SLC16A7 (Monocarboxylate transporter 2) in Macaca mulatta

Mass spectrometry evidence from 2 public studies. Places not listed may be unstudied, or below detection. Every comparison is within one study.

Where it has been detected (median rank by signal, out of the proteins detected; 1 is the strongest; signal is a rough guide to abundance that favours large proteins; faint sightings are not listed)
• heart  no. 560 of 3300 (1 study)
• superior temporal gyrus  no. 1300 of 6000 (1 study)
• seminal plasma  no. 810 of 1600 (1 study)
• frontal pole  no. 1600 of 6000 (1 study)
• supramarginal gyrus  no. 1700 of 6200 (1 study)
• thymus  no. 2300 of 6800 (1 study)
• pancreas  no. 2500 of 5300 (1 study)
• spleen  no. 2800 of 6400 (1 study)
• hypothalamus  no. 2900 of 6100 (1 study)
• kidney  no. 3000 of 5900 (1 study)
• pituitary gland  no. 3600 of 7200 (1 study)
• duodenum  no. 3300 of 5900 (1 study)
• adrenal gland  no. 4700 of 7100 (1 study)